## fadB Probable enoyl-CoA hydratase, Bacillus subtilis [P94549]

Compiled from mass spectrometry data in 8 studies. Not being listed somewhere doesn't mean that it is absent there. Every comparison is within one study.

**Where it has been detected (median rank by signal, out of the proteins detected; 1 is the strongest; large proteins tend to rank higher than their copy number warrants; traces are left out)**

* spores and germinating cells: no. 380 of 1500 (1 study)
* spores: no. 590 of 1300 (1 study)
* cultured cells: no. 820 of 1700 (5 studies, 230 to 860)
* pellicle biofilm: no. 1100 of 2500 (1 study)

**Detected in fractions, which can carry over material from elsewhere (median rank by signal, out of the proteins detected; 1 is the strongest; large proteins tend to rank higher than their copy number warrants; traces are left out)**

* cultured cells, soluble fraction: no. 440 of 1700 (1 study)

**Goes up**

* Bacillus subtilis 168 cells grown in LB; transition phase vs late exponential phase, wild type: 2.8-fold (n=4)
* Bacillus subtilis 168 cells grown in LB; transition phase vs late exponential phase, ymcA deletion: 2.6-fold (n=4)
* Bacillus subtilis 168 cells grown in LB; transition phase vs late exponential phase, (p)ppGpp0 mutant: 1.9-fold (n=4)
* Bacillus subtilis 168 cells grown in LB; transition phase vs late exponential phase, (p)ppGpp0 ymcA double mutant: 3.9-fold (n=4)
* pellicle biofilm of Bacillus subtilis NCIB 3610; 32 h vs 8 h of biofilm growth: 2.8-fold (n=3)